**Cbb3-type cytochrome c oxidase subunit (ccoP1) in Pseudomonas aeruginosa**

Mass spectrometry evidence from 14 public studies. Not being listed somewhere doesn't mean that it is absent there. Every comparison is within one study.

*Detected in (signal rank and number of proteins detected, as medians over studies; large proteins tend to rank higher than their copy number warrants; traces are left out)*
• cultured cells (Pseudomonas aeruginosa with Pseudomonas phage phiKZ) — no. 170 of 3300 (1 study)
• cultured cells (Pseudomonas aeruginosa with Pseudomonas phage WCHPA-P1) — no. 250 of 3400 (1 study)
• cultured cells — no. 390 of 2800 (10 studies, middle half 220 to 690)
• intracellular in epithelial cells (Pseudomonas aeruginosa with Homo sapiens) — no. 500 of 4200 (1 study)

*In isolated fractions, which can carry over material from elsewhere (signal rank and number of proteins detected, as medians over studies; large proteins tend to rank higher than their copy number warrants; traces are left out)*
• cultured cells, extracellular vesicles — no. 180 of 1500 (2 studies, 120 to 240)

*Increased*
• carbenicillin (4 h) vs untreated 4 h control [Pseudomonas aeruginosa clinical isolate LESB58 grown in cation-adjusted Mueller-Hinton broth]: 2.4-fold (n=4)
• oxaborole-resistant mutant 5 vs wild type [Pseudomonas aeruginosa cultured in LB medium to early stationary phase]: 2.3-fold (n=4)
• oxaborole-resistant mutant 7 vs wild type [Pseudomonas aeruginosa cultured in LB medium to early stationary phase]: 2.4-fold (n=4)
• oxaborole-resistant mutant 10 vs wild type [Pseudomonas aeruginosa cultured in LB medium to early stationary phase]: 1.9-fold (n=4)
• oxaborole-resistant mutant 11 vs wild type [Pseudomonas aeruginosa cultured in LB medium to early stationary phase]: 2.9-fold (n=4)

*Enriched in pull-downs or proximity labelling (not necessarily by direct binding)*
• heme probe IW39 vs DMSO, cells grown in minimal medium [probe-labelled, biotin-enriched proteins from Pseudomonas aeruginosa PAO1 cells]: 2.4-fold (n=4)
• heme probe IW02 vs DMSO [probe-labelled, biotin-enriched proteins from Pseudomonas aeruginosa PAO1 cells]: 7.3-fold (n=4)